# Bis(5'-adenosyl)-triphosphatase (HNT2) in Saccharomyces cerevisiae [P49775]

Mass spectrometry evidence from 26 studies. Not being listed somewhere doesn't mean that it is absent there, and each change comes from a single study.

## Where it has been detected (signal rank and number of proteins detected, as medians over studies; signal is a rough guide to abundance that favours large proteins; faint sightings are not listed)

• cultured cells — #2200 of 3800 (23 studies, middle half 1900 to 2500)

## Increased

• chromatin fraction of alpha-factor G1-arrested Saccharomyces cerevisiae cells; Zeocin vs untreated, in wild-type cells: 1.3x (n=3)
• clarified lysate of Saccharomyces cerevisiae BY4742 cells from log-phase culture; desiccated and rehydrated soluble fraction vs total lysate: 1.8x (n=3)
• Saccharomyces cerevisiae cells; ethanol vs glucose as carbon source, wild type: 1.8x (n=4)

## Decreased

• mitochondria isolated from Saccharomyces cerevisiae YPH499 cells; Sam37 S194E,S199E,T201E phosphomimetic mutant vs wild type, both at 37 °C: 1.8x (n=4)